**GID8 (GID complex subunit 8), Saccharomyces cerevisiae**

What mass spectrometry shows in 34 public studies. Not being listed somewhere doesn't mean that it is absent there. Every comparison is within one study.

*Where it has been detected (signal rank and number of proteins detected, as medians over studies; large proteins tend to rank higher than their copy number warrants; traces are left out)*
- meiotic cells	#1300 of 2600 (1 study)
- cultured cells	#2000 of 3600 (26 studies, middle half 1800 to 2300)
- colonies	#1700 of 2500 (1 study)

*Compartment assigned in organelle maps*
- cytosol	yeast cells

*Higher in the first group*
- tunicamycin (4 h) vs untreated, in wild-type Saccharomyces cerevisiae cells grown in SCD medium: 3× (n=4)
- rpn4 deletion vs wild type, both untreated, in wild-type Saccharomyces cerevisiae cells grown in SCD medium: 2× (n=4)
- 42 °C for 60 min vs 25 °C, wild type, in Saccharomyces cerevisiae cells: 2.6× (n=3)
- 42 °C for 60 min vs 25 °C, Hsf1-depleted Msn2/4-deleted cells, in Saccharomyces cerevisiae cells: 3.8× (n=3)
- 37 °C for 60 min vs 25 °C, Hsf1-depleted Msn2/4-deleted cells, in Saccharomyces cerevisiae cells: 4.8× (n=3)
- Hsf1 depletion with Msn2/Msn4 deletion vs wild type, at 37 °C for 60 min, in Saccharomyces cerevisiae cells: 3× (n=3)
- 8 mM DTT (2 h) vs untreated, in whole-cell homogenate of Saccharomyces cerevisiae (strain SSY122) cells grown in SCD medium: 2.2× (n=3)
- 2 ug/ml tunicamycin (3 h) vs untreated, in whole-cell homogenate of Saccharomyces cerevisiae (strain SSY122) cells grown in SCD medium: 2.4× (n=3)
- ethanol vs glucose as carbon source, wild type, in Saccharomyces cerevisiae cells: quantified only in WT ethanol (n=4)

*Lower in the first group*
- 46 °C for 30 min vs 25 °C, in soluble fraction of Saccharomyces cerevisiae cultures: 2.7× (n=3)
- nitrogen limitation (C/N 30) vs carbon limitation, in Saccharomyces cerevisiae chemostat cultures at dilution rate 0.2 per hour: 1.5× (n=2)
- nitrogen limitation (C/N 50) vs carbon limitation, in Saccharomyces cerevisiae chemostat cultures at dilution rate 0.2 per hour: 1.6× (n=2)
- 2 h recovery vs YPE growth, wild type, in Saccharomyces cerevisiae cells: 1.6× (n=3)

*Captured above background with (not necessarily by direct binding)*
- HA-Gid11 pull-down vs untagged control, cells grown on ethanol, in anti-HA pull-downs from Saccharomyces cerevisiae cells grown on ethanol: 60× (n=4)
- HA-Gid1 pull-down vs untagged control, cells grown on glucose, in anti-HA pull-downs from Saccharomyces cerevisiae cells grown on glucose: quantified only in Gid1 glucose (n=4)
- HA-Gid7 pull-down vs untagged control, cells grown on glucose, in anti-HA pull-downs from Saccharomyces cerevisiae cells grown on glucose: quantified only in Gid7 glucose (n=4)
- HA-Gid1 pull-down vs untagged control, cells grown on ethanol, in anti-HA pull-downs from Saccharomyces cerevisiae cells grown on ethanol: quantified only in Gid1 ethanol (n=4)
- HA-Gid7 pull-down vs untagged control, cells grown on ethanol, in anti-HA pull-downs from Saccharomyces cerevisiae cells grown on ethanol: quantified only in Gid7 ethanol (n=4)

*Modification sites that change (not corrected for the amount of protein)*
- S349 phosphorylation (P40208): 8 days of starvation vs exponential growth, both untreated, in Saccharomyces cerevisiae cells grown in SD medium: quantified only in day 8 untreated (n=3)